== Small molecules in CHEAR human plasma reference material by GC-TOF MS ==

This pooled human plasma is a shared reference material that lets laboratories compare their exposure and metabolism measurements. Its polar and semi-polar small molecules were extracted with an acetonitrile, isopropanol and water mixture. They were then derivatized with methoxyamine and MSTFA and measured by gas chromatography time-of-flight mass spectrometry with electron ionization.

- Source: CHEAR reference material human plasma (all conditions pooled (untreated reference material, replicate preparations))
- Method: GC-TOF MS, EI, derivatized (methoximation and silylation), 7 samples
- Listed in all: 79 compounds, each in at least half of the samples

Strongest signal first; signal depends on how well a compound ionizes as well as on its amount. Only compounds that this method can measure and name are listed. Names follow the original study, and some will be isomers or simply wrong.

1. Lactic acid
2. Phosphate
3. Citric acid
4. Glucose
5. Alanine
6. Glycine
7. Proline
8. Valine
9. Palmitic acid
10. Urea
11. Leucine
12. Pyroglutamic acid
13. Glutamine
14. 3-Hydroxybutyric acid
15. Lysine
16. Isoleucine
17. Oxalic acid
18. Glycerol
19. Tyrosine
20. Tryptophan
21. Serine
22. 1,5-Anhydroglucitol
23. Fructose
24. Benzoic acid
25. Uric acid
26. Threonine
27. Histidine
28. 2-Hydroxybutyric acid
29. Phenylalanine
30. Succinic acid
31. myo-Inositol
32. N-Methylalanine
33. Creatine
34. Methionine
35. Arachidic acid
36. Mannose
37. Pelargonic acid
38. Heptadecanoic acid
39. Glyceric acid
40. 4-Hydroxypyridine
41. Linoleic acid
42. Palmitoleic acid
43. Itaconic acid
44. Cystine
45. Oleic acid
46. Pipecolic acid
47. 2-Oxoglutaric acid
48. Caprylic acid
49. Glycolic acid
50. Cysteine
51. Myristic acid
52. Enolpyruvate
53. Ribitol
54. Pseudouridine
55. Asparagine
56. Isothreonic acid
57. Salicylic acid
58. beta-Alanine
59. Capric acid
60. 2-Piperidinone
61. Lauric acid
62. 3-(4-Hydroxyphenyl)propionic acid
63. Arachidonic acid
64. Taurine
65. Malic acid
66. Arabitol
67. Behenic acid
68. MG 16:0
69. Octadecanol
70. Gluconic acid
71. MG 18:0
72. Hexitol
73. Methylmaleic acid
74. Glutaric acid
75. N-Acetylaspartic acid
76. Putrescine
77. 3-Cyanoalanine
78. Caffeic acid
79. Glucose 6-phosphate

The most intense signals are the circulating fuels and buffers lactate, citrate, phosphate and glucose, together with free amino acids led by alanine, glycine, proline and valine, and the nitrogen waste product urea. The ketone body 3-hydroxybutyrate and the glycaemic marker 1,5-anhydroglucitol are also prominent. Intensities after silylation depend on how efficiently each compound derivatizes and fragments, so the order is only a rough guide to relative concentration.